## Pseudomonas aeruginosa purA Adenylosuccinate synthetase

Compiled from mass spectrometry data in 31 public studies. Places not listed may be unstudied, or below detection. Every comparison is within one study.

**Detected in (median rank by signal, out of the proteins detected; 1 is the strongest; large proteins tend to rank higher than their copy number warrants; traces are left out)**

- cultured cells (Pseudomonas aeruginosa with Pseudomonas phage WCHPA-P1): rank 69 of 3400 (1 study)
- pellicle biofilm: rank 65 of 1800 (1 study)
- cultured cells (Pseudomonas aeruginosa with Pseudomonas phage phiKZ): rank 120 of 3000 (2 studies, 110 to 140)
- cultured cells: rank 150 of 2500 (22 studies, middle half 110 to 170)
- intracellular in epithelial cells (Pseudomonas aeruginosa with Homo sapiens): rank 300 of 4200 (1 study)

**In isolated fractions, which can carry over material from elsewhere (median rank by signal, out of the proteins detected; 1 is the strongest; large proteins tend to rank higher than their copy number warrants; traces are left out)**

- cultured cells, soluble fraction: rank 110 of 2200 (1 study)
- cultured cells, cell surface: rank 79 of 930 (1 study)
- cultured cells, culture medium: rank 85 of 590 (1 study)
- cultured cells, membranes: rank 240 of 3600 (1 study)
- cultured cells, extracellular vesicles: rank 430 of 1800 (1 study)

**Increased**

- oxaborole-resistant mutant 10 vs wild type — Pseudomonas aeruginosa cultured in LB medium to early stationary phase — 1.6× (n=4)
- oxaborole-resistant mutant 11 vs wild type — Pseudomonas aeruginosa cultured in LB medium to early stationary phase — 1.5× (n=4)
- nutrient-replete growth vs 48 h nitrogen starvation — Pseudomonas aeruginosa UCBPP-PA14 cells in MOPS minimal medium — 1.5× (n=4)

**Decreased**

- SsoPox W263I lactonase vs inactive SsoPox 5A8 — Pseudomonas aeruginosa PA14 cultures — 1.5× (n=4)
- carbenicillin (4 h) vs untreated 4 h control — Pseudomonas aeruginosa clinical isolate LESB58 grown in cation-adjusted Mueller-Hinton broth — 1.7× (n=4)
- 10 h vs 1 h of growth — Pseudomonas aeruginosa PA14 liquid cultures — 1.6× (n=4)